**Human plasma metabolites before total body irradiation for stem cell transplantation (HILIC LC-MS, positive mode)**

Blood plasma was collected from patients awaiting hematopoietic stem cell transplantation, three days before total body irradiation. The irradiation, a fractionated 12 Gy course given over three days, is part of conditioning that destroys the recipient's marrow before graft infusion. These pre-irradiation samples are the patients' own baseline. Positive-mode hydrophilic interaction chromatography favours amino acids, acylcarnitines, choline compounds and glycerophospholipids.

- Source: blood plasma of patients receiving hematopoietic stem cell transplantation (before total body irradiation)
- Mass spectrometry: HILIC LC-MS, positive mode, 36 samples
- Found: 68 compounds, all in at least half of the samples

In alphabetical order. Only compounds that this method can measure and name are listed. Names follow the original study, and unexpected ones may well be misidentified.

| Compound | Found in |
| --- | --- |
| Acetylcholine | 36/36 |
| Alanine | 25/36 |
| Arginine | 36/36 |
| Asparagine | 34/36 |
| Aspartic acid | 19/36 |
| Betaine | 36/36 |
| CAR 14:0 | 36/36 |
| CAR 16:0 | 36/36 |
| CAR 16:1 | 36/36 |
| CAR 18:1 | 36/36 |
| CAR 2:0 | 36/36 |
| CAR 3:0 | 36/36 |
| CAR 4:0 | 36/36 |
| Carnitine | 36/36 |
| Choline | 36/36 |
| Citrulline | 36/36 |
| Creatinine | 36/36 |
| Daidzein | 18/36 |
| Glutamic acid | 36/36 |
| Glutamine | 36/36 |
| Histidine | 36/36 |
| Leucine | 36/36 |
| LPC 15:0 | 33/36 |
| LPC 16:0 | 36/36 |
| LPC 16:1 | 36/36 |
| LPC 17:0 | 36/36 |
| LPC 18:0 | 36/36 |
| LPC 18:1 | 36/36 |
| LPC 18:2 | 36/36 |
| LPC 20:4 | 36/36 |
| LPC 22:6 | 36/36 |
| LPE 16:0 | 36/36 |
| LPE 18:0 | 36/36 |
| LPE 18:1 | 36/36 |
| LPE 20:4 | 36/36 |
| LPE 22:6 | 36/36 |
| LPE 24:6 | 36/36 |
| Lysine | 29/36 |
| Methionine | 36/36 |
| Ornithine | 36/36 |
| PC 32:0 | 36/36 |
| PC 32:1 | 36/36 |
| PC 32:2 | 36/36 |
| PC 33:2 | 30/36 |
| PC 34:1 | 36/36 |
| PC 34:2 | 36/36 |
| PC 34:3 | 36/36 |
| PC 34:4 | 36/36 |
| PC 35:2 | 36/36 |
| PC 36:0 | 36/36 |
| PC 36:2 | 36/36 |
| PC 36:4 | 36/36 |
| PC 36:5 | 36/36 |
| PC 37:5 | 36/36 |
| PC 38:4 | 36/36 |
| PC 38:6 | 36/36 |
| PC 40:6 | 36/36 |
| PE 34:2 | 36/36 |
| PE 38:4 | 36/36 |
| PE 38:6 | 36/36 |
| PE 40:6 | 36/36 |
| Phenylalanine | 36/36 |
| Proline | 36/36 |
| Threonine | 36/36 |
| trans-4-Hydroxyproline | 36/36 |
| Tryptophan | 36/36 |
| Tyrosine | 36/36 |
| Valine | 36/36 |

The detected set is typical of plasma. It spans amino acids and urea-cycle intermediates (citrulline, ornithine, arginine), free carnitine with short- and long-chain acylcarnitines, and many lysophosphatidylcholines, phosphatidylcholines and phosphatidylethanolamines. The soy isoflavone daidzein is diet-derived. These patients typically have blood cancers and may already have received treatment, so their plasma need not match that of healthy people.